**Caenorhabditis elegans ndua-2 (NADH dehydrogenase [ubiquinone] 1 alpha subcomplex subunit 2)**

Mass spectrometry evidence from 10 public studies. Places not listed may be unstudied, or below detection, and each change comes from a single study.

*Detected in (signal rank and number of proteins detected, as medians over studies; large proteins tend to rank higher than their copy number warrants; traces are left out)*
whole animal	rank 620 of 4700 (2 studies, 580 to 650)
intestine	rank 620 of 2200 (1 study)
whole organism	rank 980 of 5100 (3 studies, 270 to 1100)
L4 larva	rank 630 of 1700 (1 study)
whole worm	rank 720 of 1400 (1 study)

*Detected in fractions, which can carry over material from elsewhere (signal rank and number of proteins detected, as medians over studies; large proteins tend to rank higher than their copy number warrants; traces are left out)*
whole animal, polysomes	rank 160 of 2900 (1 study)
whole animal, insoluble fraction	rank 630 of 3900 (1 study)

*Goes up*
rpn-6 RNAi vs empty vector RNAi — whole day 5 adult Caenorhabditis elegans worms — quantified only in rpn-6 RNAi (n=3)

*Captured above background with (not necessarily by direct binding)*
anti-Lys48-linked polyubiquitin IP vs anti-FLAG control IP — immunoprecipitates from wild-type Caenorhabditis elegans at day 5 of adulthood — quantified only in K48 polyUb IP (n=3)